== Cd2ap – CD2-associated protein, Rattus norvegicus ==

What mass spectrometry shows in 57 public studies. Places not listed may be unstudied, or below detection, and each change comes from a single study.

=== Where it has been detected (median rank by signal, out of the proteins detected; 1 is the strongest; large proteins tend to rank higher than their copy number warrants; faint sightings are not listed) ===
  Sertoli cells; no. 13 of 4400 (1 study)
  spermatocytes; no. 53 of 4300 (1 study)
  spermatids; no. 62 of 4200 (1 study)
  neurointermediate lobe of pituitary; no. 740 of 7400 (2 studies, 530 to 960)
  submandibular gland; no. 670 of 4700 (1 study)
  spleen; no. 510 of 2600 (1 study)
  INS-1 cells; no. 770 of 5000 (1 study)
  INS-1 832/13 cells; no. 660 of 3200 (1 study)
  INS-1E cells; no. 960 of 6300 (2 studies, 670 to 1200)
  NR8383 cells; no. 1000 of 6000 (1 study)
  heart primordium; no. 1200 of 7200 (1 study)
  urine; no. 640 of 1900 (1 study)
  glomerulus; no. 1200 of 6200 (1 study)
  RCS cells; no. 930 of 3400 (1 study)
  thymus; no. 1000 of 3800 (1 study)
  kidney tubules; no. 1600 of 5900 (1 study)
  kidney; no. 1400 of 4000 (6 studies, 870 to 2000)
  astrocytes; no. 1400 of 3700 (1 study)
  spinal cord; no. 2000 of 6200 (3 studies, 1100 to 4200)
  prostate; no. 1500 of 3900 (1 study)
  lung; no. 1900 of 5100 (3 studies, 980 to 2000)
  PC12 cells; no. 1600 of 3600 (3 studies, 750 to 2100)
  colon; no. 1200 of 1800 (1 study)
  cultured neuronal cells; no. 2300 of 6300 (1 study)
  liver; no. 1700 of 3500 (10 studies, middle half 1200 to 1900)
  cardiac fibroblasts; no. 1600 of 2800 (1 study)
  left atrium; no. 2300 of 5600 (1 study)
  primitive heart tube; no. 2600 of 7100 (1 study)
  testis; no. 1700 of 3000 (4 studies, 1400 to 2300)
  right atrium; no. 2500 of 5700 (1 study)
  heart; no. 2200 of 4400 (6 studies, 690 to 3000)
  brain; no. 2500 of 5500 (2 studies, 1400 to 3700)
  left ventricle; no. 2500 of 5400 (1 study)
  trigeminal ganglion; no. 2400 of 4800 (1 study)
  cardiomyocytes; no. 2300 of 4000 (3 studies, 2000 to 2700)
  frontal cortex; no. 3000 of 6700 (1 study)
  right ventricle; no. 2700 of 5300 (1 study)
  cerebellar white matter; no. 2700 of 4900 (1 study)
  heart left ventricle; no. 2600 of 3900 (1 study)
  bone marrow mesenchymal stromal cells; no. 3700 of 7300 (1 study)
  hippocampus; no. 5100 of 8500 (2 studies, 4800 to 5300)

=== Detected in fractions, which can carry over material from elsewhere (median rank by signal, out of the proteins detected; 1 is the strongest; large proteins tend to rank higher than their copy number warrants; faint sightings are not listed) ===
  INS-1E cells, cytoplasm; no. 700 of 6800 (1 study)
  INS-1E cells, nucleus; no. 1700 of 9300 (1 study)
  liver, microsomes; no. 1500 of 5400 (1 study)
  INS-1E cells, membranes; no. 2500 of 9300 (1 study)

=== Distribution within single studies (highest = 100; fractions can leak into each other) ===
  spleen 100, kidney 64, liver 43, lung 41, down to heart 17
  fractions of INS-1E cells: cytoplasm 100, whole 37, nucleus 32, membranes 13

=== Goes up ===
  Tbx18 transduction vs GFP transduction — neonatal rat ventricular myocytes in culture — 1.6-fold (n=5)

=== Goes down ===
  7-day myotubes vs undifferentiated myoblasts — membrane-enriched fraction of rat L6 myoblast cell line differentiated into myotubes — 1.8-fold (n=3)

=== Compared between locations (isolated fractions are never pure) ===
  cardiac fibroblasts vs cardiomyocytes — Rattus norvegicus — 1.6-fold higher (n=3)
  defect callus with scaffold vs contralateral bone, diabetic rats, 21 days — femoral bone tissue of rats — 1.3-fold higher (n=4)
  cytoplasm vs total lysate — Rattus norvegicus INS-1E cells — 2-fold higher (n=3)
  membrane fraction vs total lysate — Rattus norvegicus INS-1E cells — 3.3-fold lower (n=3)